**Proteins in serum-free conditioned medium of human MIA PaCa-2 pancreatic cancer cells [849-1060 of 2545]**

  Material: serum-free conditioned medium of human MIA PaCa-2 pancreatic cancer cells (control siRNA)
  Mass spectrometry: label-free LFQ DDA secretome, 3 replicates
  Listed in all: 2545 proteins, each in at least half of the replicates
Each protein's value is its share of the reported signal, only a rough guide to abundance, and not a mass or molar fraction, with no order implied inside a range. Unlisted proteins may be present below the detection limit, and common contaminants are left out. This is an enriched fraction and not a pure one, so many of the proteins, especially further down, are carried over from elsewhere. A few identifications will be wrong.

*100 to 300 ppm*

| gene | description | known location |
| --- | --- | --- |
| ALDH9A1 | 4-trimethylaminobutyraldehyde dehydrogenase | cytoplasm and cytosol |
| ARPC5 | Actin-related protein 2/3 complex subunit 5 | cytoplasm and cytoskeleton |
| ATOX1 | Copper transport protein ATOX1 |  |
| ATP6V1A | V-type proton ATPase catalytic subunit A | cytoplasm and cytosol |
| CDK1 | Cyclin-dependent kinase 1 | nucleus and cytoplasm |
| CLIP1 | CAP-Gly domain-containing linker protein 1 | cytoplasm and cytoskeleton |
| CNPY2 | Protein canopy homolog 2 | endoplasmic reticulum |
| COPS5 | COP9 signalosome complex subunit 5 | cytoplasm and cytosol |
| CRYZ | Quinone oxidoreductase | cytoplasm |
| DEK | Protein DEK | nucleus |
| DENR | Density-regulated protein | cytoplasm |
| DPP3 | Dipeptidyl peptidase 3 | cytoplasm and cytosol |
| DYNLL1 | Dynein light chain 1, cytoplasmic | cytoplasm and cytoskeleton |
| ECHS1 | Enoyl-CoA hydratase, mitochondrial | mitochondrion |
| ENSA | Alpha-endosulfine | cytoplasm |
| ERP44 | Endoplasmic reticulum resident protein 44 | endoplasmic reticulum |
| FTL | Ferritin light chain | cytoplasmic vesicle and autophagosome |
| HAT1 | Histone acetyltransferase type B catalytic subunit | nucleus and mitochondrion |
| HMGB3 | High mobility group protein B3 | nucleus and chromosome |
| HNRNPH3 | Heterogeneous nuclear ribonucleoprotein H3 | nucleus |
| ITM2B | Integral membrane protein 2B | Golgi and cell membrane |
| JPT2 | Jupiter microtubule associated homolog 2 | cytoplasm and nucleus |
| LARP1 | La-related protein 1 | cytoplasm and cytoplasmic granule |
| LUC7L3 | Luc7-like protein 3 | nucleus |
| MARS1 | Methionine--tRNA ligase, cytoplasmic | cytoplasm and cytosol |
| METRNL | Meteorin-like protein | secreted |
| NSUN2 | RNA cytosine C(5)-methyltransferase NSUN2 | nucleus and nucleolus |
| P3H1 | Prolyl 3-hydroxylase 1 | endoplasmic reticulum and secreted |
| PABPC4 | Polyadenylate-binding protein 4 | cytoplasm |
| PAM | Peptidyl-glycine alpha-amidating monooxygenase | cytoplasmic vesicle and secretory vesicle membrane |
| PFKP | ATP-dependent 6-phosphofructokinase, platelet type | cytoplasm |
| PITPNB | Phosphatidylinositol transfer protein beta isoform | Golgi and endoplasmic reticulum |
| PPID | Peptidyl-prolyl cis-trans isomerase D | cytoplasm and nucleus |
| PREP | Prolyl endopeptidase | cytoplasm |
| QSOX2 | Sulfhydryl oxidase 2 | membrane and secreted |
| RO60 | RNA-binding protein RO60 | cytoplasm |
| RPL7 | Large ribosomal subunit protein uL30 | cytoplasm |
| RPS10-NUDT3 | Small ribosomal subunit protein eS10 |  |
| RPS25 | Small ribosomal subunit protein eS25 | cytoplasm |
| RPS27 | Small ribosomal subunit protein eS27 | cytoplasm and nucleus |
| SDF2 | Stromal cell-derived factor 2 | secreted |
| SNRPA | U1 small nuclear ribonucleoprotein A | nucleus |
| TUBB6 | Tubulin beta-6 chain | cytoplasm and cytoskeleton |
| TXLNA | Alpha-taxilin |  |
| UBE2K | Ubiquitin-conjugating enzyme E2 K | cytoplasm |
| UCHL3 | Ubiquitin carboxyl-terminal hydrolase isozyme L3 | cytoplasm |
| UCHL5 | Ubiquitin carboxyl-terminal hydrolase isozyme L5 | cytoplasm and nucleus |
| USP7 | Ubiquitin carboxyl-terminal hydrolase 7 | nucleus and cytoplasm |
| VBP1 | Prefoldin subunit 3 | cytoplasm and nucleus |
| VPS26A | Vacuolar protein sorting-associated protein 26A | cytoplasm and endosome membrane |
| VPS29 | Vacuolar protein sorting-associated protein 29 | cytoplasm and membrane |

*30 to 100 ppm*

| gene name | protein name | known location |
| --- | --- | --- |
| AAMP | Angio-associated migratory cell protein | cell membrane and cytoplasm |
| ABCE1 | ATP-binding cassette sub-family E member 1 | cytoplasm and mitochondrion |
| ABCF1 | ATP-binding cassette sub-family F member 1 | cytoplasm and nucleus |
| ABHD14B | Putative protein-lysine deacylase ABHD14B | cytoplasm and nucleus |
| ADK | Adenosine kinase | nucleus and cytoplasm |
| AHNAK2 | Protein AHNAK2 | nucleus |
| AKR1A1 | Aldo-keto reductase family 1 member A1 | cytoplasm and cytosol |
| AP2A1 | AP-2 complex subunit alpha-1 | cell membrane and membrane |
| APEH | Acylamino-acid-releasing enzyme | cytoplasm |
| API5 | Apoptosis inhibitor 5 | nucleus and cytoplasm |
| APIP | Methylthioribulose-1-phosphate dehydratase | cytoplasm |
| ATP5F1B | ATP synthase F(1) complex subunit beta, mitochondrial | mitochondrion |
| AXL | Tyrosine-protein kinase receptor UFO | cell membrane |
| BANF1 | Barrier-to-autointegration factor | nucleus and chromosome |
| BLVRA | Biliverdin reductase A | cytoplasm and cytosol |
| BMP1 | Bone morphogenetic protein 1 | Golgi and secreted |
| BTF3L4 | Transcription factor BTF3 homolog 4 |  |
| CD81 | CD81 antigen | cell membrane and basolateral cell membrane |
| CDC5L | Cell division cycle 5-like protein | nucleus and cytoplasm |
| CHD4 | Chromodomain-helicase-DNA-binding protein 4 | nucleus and cytoplasm |
| CHMP4B | Charged multivesicular body protein 4b | cytoplasm and cytosol |
| CKAP5 | Cytoskeleton-associated protein 5 | cytoplasm and cytoskeleton |
| COCH | Cochlin | secreted and extracellular space |
| COLGALT1 | Procollagen galactosyltransferase 1 | endoplasmic reticulum |
| COPS6 | COP9 signalosome complex subunit 6 | nucleus and cytoplasm |
| CUL1 | Cullin-1 |  |
| CYRIB | CYFIP-related Rac1 interactor B | membrane and mitochondrion |
| DCTPP1 | dCTP pyrophosphatase 1 | mitochondrion and nucleus |
| DDAH2 | Putative hydrolase DDAH2 | cytoplasm and mitochondrion |
| DDX19A/DDX19B | ATP-dependent RNA helicase DDX19A | cytoplasm and nucleus |
| DDX3X | ATP-dependent RNA helicase DDX3X | cell membrane and nucleus |
| DDX46 | Probable ATP-dependent RNA helicase DDX46 | nucleus and cajal body |
| DDX6 | Probable ATP-dependent RNA helicase DDX6 | cytoplasm and p-body |
| DHX15 | ATP-dependent RNA helicase DHX15 | nucleus and nucleolus |
| DNMT1 | DNA (cytosine-5)-methyltransferase 1 | nucleus |
| DNPEP | Aspartyl aminopeptidase | cytoplasm |
| DPP7 | Dipeptidyl peptidase 2 | lysosome and cytoplasmic vesicle |
| DPP9 | Dipeptidyl peptidase 9 | cytoplasm and cytosol |
| DYNC1I2 | Cytoplasmic dynein 1 intermediate chain 2 | cytoplasm and cytoskeleton |
| EFHD2 | EF-hand domain-containing protein D2 | membrane raft |
| EHD1 | EH domain-containing protein 1 | recycling endosome membrane and early endosome membrane |
| EIF4A2 | Eukaryotic initiation factor 4A-II |  |
| EML4 | Echinoderm microtubule-associated protein-like 4 | cytoplasm and cytoskeleton |
| ENAH | Protein enabled homolog | cytoplasm and cytoskeleton |
| ENOPH1 | Enolase-phosphatase E1 | cytoplasm and nucleus |
| ESD | S-formylglutathione hydrolase | cytoplasm and cytoplasmic vesicle |
| EWSR1 | RNA-binding protein EWS | nucleus and cytoplasm |
| EXOSC7 | Exosome complex component RRP42 | nucleus and nucleolus |
| FTH1 | Ferritin heavy chain | cytoplasm and lysosome |
| G3BP2 | Ras GTPase-activating protein-binding protein 2 | cytoplasm and stress granule |
| GCLM | Glutamate--cysteine ligase regulatory subunit |  |
| GLB1 | Beta-galactosidase | lysosome and cytoplasm |
| GNPTG | N-acetylglucosamine-1-phosphotransferase subunit gamma | secreted and Golgi |
| GRHPR | Glyoxylate reductase/hydroxypyruvate reductase |  |
| GRWD1 | Glutamate-rich WD repeat-containing protein 1 | nucleus and nucleolus |
| GTF2I | General transcription factor II-I | cytoplasm and nucleus |
| GYG1 | Glycogenin-1 | cytoplasm and nucleus |
| H1-5 | Histone H1.5 | nucleus and chromosome |
| HDAC1 | Histone deacetylase 1 | nucleus |
| HDGFL2 | Hepatoma-derived growth factor-related protein 2 | nucleus and cytoplasm |
| HEBP1 | Heme-binding protein 1 | cytoplasm |
| HECTD1 | E3 ubiquitin-protein ligase HECTD1 |  |
| HSPBP1 | Hsp70-binding protein 1 |  |
| HYPK | Huntingtin-interacting protein K | nucleus and cytoplasm |
| IWS1 | Protein IWS1 homolog | nucleus |
| KPNA3 | Importin subunit alpha-4 | cytoplasm and nucleus |
| LAMP2 | Lysosome-associated membrane glycoprotein 2 | lysosome and endosome membrane |
| LSM8 | U6 snRNA-associated Sm-like protein LSm8 | nucleus |
| LTBP3 | Latent-transforming growth factor beta-binding protein 3 | secreted and extracellular space |
| MACF1 | Microtubule-actin cross-linking factor 1, isoforms 1/2/3/4/5 | cytoplasm and cytoskeleton |
| MAP2K2 | Dual specificity mitogen-activated protein kinase kinase 2 | cytoplasm and membrane |
| MAPK1 | Mitogen-activated protein kinase 1 | cytoplasm and cytoskeleton |
| MBTPS1 | Membrane-bound transcription factor site-1 protease | endoplasmic reticulum and Golgi |
| MCFD2 | Multiple coagulation factor deficiency protein 2 | endoplasmic reticulum and Golgi |
| MTREX | Exosome RNA helicase MTR4 | nucleus and nucleoplasm |
| MVP | Major vault protein | cytoplasm and nucleus |
| NAA50 | N-alpha-acetyltransferase 50 | cytoplasm and nucleus |
| NAE1 | NEDD8-activating enzyme E1 regulatory subunit | cell membrane |
| NPLOC4 | Nuclear protein localization protein 4 homolog | cytoplasm and cytosol |
| NRBP1 | Nuclear receptor-binding protein | cytoplasm and cell cortex |
| NT5E | 5'-nucleotidase | cell membrane |
| NUDT21 | Cleavage and polyadenylation specificity factor subunit 5 | nucleus and cytoplasm |
| OPA1 | Dynamin-like GTPase OPA1, mitochondrial | mitochondrion |
| PABPN1 | Polyadenylate-binding protein 2 | nucleus and cytoplasm |
| PAFAH1B2 | Platelet-activating factor acetylhydrolase IB subunit alpha2 | cytoplasm |
| PBK | Lymphokine-activated killer T-cell-originated protein kinase |  |
| PDCD6 | Programmed cell death protein 6 | endoplasmic reticulum and cytoplasmic vesicle |
| PDCL3 | Phosducin-like protein 3 | cytoplasm and perinuclear region |
| PFDN1 | Prefoldin subunit 1 |  |
| PFN2 | Profilin |  |
| PHF5A | PHD finger-like domain-containing protein 5A | nucleus |
| PHGDH | D-3-phosphoglycerate dehydrogenase |  |
| PIN1 | Peptidyl-prolyl cis-trans isomerase NIMA-interacting 1 | nucleus and cytoplasm |
| PLA2G15 | Lysosomal phospholipase A and acyltransferase | lysosome and secreted |
| PLPBP | Pyridoxal phosphate homeostasis protein |  |
| POLR2H | DNA-directed RNA polymerases I, II, and III subunit RPABC3 | nucleus and nucleolus |
| PPIL1 | Peptidyl-prolyl cis-trans isomerase-like 1 | nucleus |
| PPP1R7 | Protein phosphatase 1 regulatory subunit 7 | nucleus |
| PRDX5 | Peroxiredoxin-5, mitochondrial | mitochondrion and cytoplasm |
| PRKAR2A | cAMP-dependent protein kinase type II-alpha regulatory subunit | cytoplasm and cell membrane |
| PRMT5 | Protein arginine N-methyltransferase 5 | cytoplasm and nucleus |
| PROS1 | Vitamin K-dependent protein S | secreted |
| PRPF4 | U4/U6 small nuclear ribonucleoprotein Prp4 | nucleus |
| PRPS1 | Ribose-phosphate pyrophosphokinase 1 |  |
| PRRC2C | Protein PRRC2C | cytoplasm and stress granule |
| PRSS23 | Serine protease 23 | secreted |
| PSMC1 | 26S proteasome regulatory subunit 4 | cytoplasm and nucleus |
| PSMD12 | 26S proteasome non-ATPase regulatory subunit 12 |  |
| PTPN11 | Tyrosine-protein phosphatase non-receptor type 11 | cytoplasm and nucleus |
| PTPRS | Receptor-type tyrosine-protein phosphatase S | cell membrane and cell projection |
| RAB2A/RAB2B | Ras-related protein Rab-2A | endoplasmic reticulum and melanosome |
| RNF20 | E3 ubiquitin-protein ligase BRE1A | nucleus |
| RPA1 | Replication protein A 70 kDa DNA-binding subunit | nucleus and pml body |
| RPL11 | Large ribosomal subunit protein uL5 | nucleus and nucleolus |
| RPL15 | Large ribosomal subunit protein eL15 | cytoplasm |
| RPL18 | Large ribosomal subunit protein eL18 | cytoplasm and cytosol |
| RPL21 | Large ribosomal subunit protein eL21 | cytoplasm and cytosol |
| RPL27 | Large ribosomal subunit protein eL27 | cytoplasm and cytosol |
| RPL30 | Large ribosomal subunit protein eL30 | cytoplasm |
| RPL7A | Large ribosomal subunit protein eL8 | cytoplasm |
| RPL8 | Large ribosomal subunit protein uL2 | cytoplasm |
| RPS17 | Small ribosomal subunit protein eS17 | cytoplasm and nucleus |
| RPS24 | Small ribosomal subunit protein eS24 | cytoplasm and nucleus |
| RRM1 | Ribonucleoside-diphosphate reductase large subunit | cytoplasm |
| RRP9 | U3 small nucleolar RNA-interacting protein 2 | nucleus and nucleolus |
| RSU1 | Ras suppressor protein 1 |  |
| RTCB | RNA-splicing ligase RtcB homolog | nucleus and cytoplasm |
| S100A16 | Protein S100-A16 | nucleus and nucleolus |
| SEC23A | Protein transport protein Sec23A | cytoplasmic vesicle and copii-coated vesicle membrane |
| SECTM1 | Secreted and transmembrane protein 1 | cell membrane and secreted |
| SEMA4B | Semaphorin-4B | membrane |
| SF3B5 | Splicing factor 3B subunit 5 | nucleus |
| SH3GL1 | Endophilin-A2 | cytoplasm and early endosome membrane |
| SNRPB/SNRPN | Small nuclear ribonucleoprotein-associated proteins B and B' | cytoplasm and cytosol |
| SNRPD1 | Small nuclear ribonucleoprotein Sm D1 | cytoplasm and cytosol |
| SNRPD3 | Small nuclear ribonucleoprotein Sm D3 | cytoplasm and cytosol |
| SNX2 | Sorting nexin-2 | early endosome membrane and cell projection |
| SRP72 | Signal recognition particle subunit SRP72 | cytoplasm and endoplasmic reticulum |
| SRPK1 | SRSF protein kinase 1 | cytoplasm and nucleus |
| SRSF9 | Serine/arginine-rich splicing factor 9 | nucleus |
| STAU1 | Double-stranded RNA-binding protein Staufen homolog 1 | cytoplasm and rough endoplasmic reticulum |
| STC1 | Stanniocalcin-1 | secreted |
| SUMF2 | Inactive C-alpha-formylglycine-generating enzyme 2 | endoplasmic reticulum |
| TCERG1 | Transcription elongation regulator 1 | nucleus |
| TRA2B | Transformer-2 protein homolog beta | nucleus |
| TWF1 | Twinfilin-1 | cytoplasm and cytoskeleton |
| TWF2 | Twinfilin-2 | cytoplasm and cytoskeleton |
| UBA3 | NEDD8-activating enzyme E1 catalytic subunit |  |
| UBE2D3/UBE2D2 | Ubiquitin-conjugating enzyme E2 D3 | cell membrane and endosome membrane |
| UBE2M | NEDD8-conjugating enzyme Ubc12 |  |
| UROD | Uroporphyrinogen decarboxylase | cytoplasm and cytosol |
| USO1 | General vesicular transport factor p115 | cytoplasm and cytosol |
| UXS1 | UDP-glucuronic acid decarboxylase 1 | Golgi |
| VAPA | Vesicle-associated membrane protein-associated protein A | endoplasmic reticulum and cell membrane |
| VARS1 | Valine--tRNA ligase |  |
| XPNPEP1 | Xaa-Pro aminopeptidase 1 | cytoplasm and cytosol |
| XPO5 | Exportin-5 | nucleus and cytoplasm |
| XPO7 | Exportin-7 | cytoplasm and nucleus |
| XPOT | Exportin-T | nucleus and cytoplasm |
| XRN2 | 5'-3' exoribonuclease 2 | nucleus and nucleolus |
| ZRANB2 | Zinc finger Ran-binding domain-containing protein 2 | nucleus |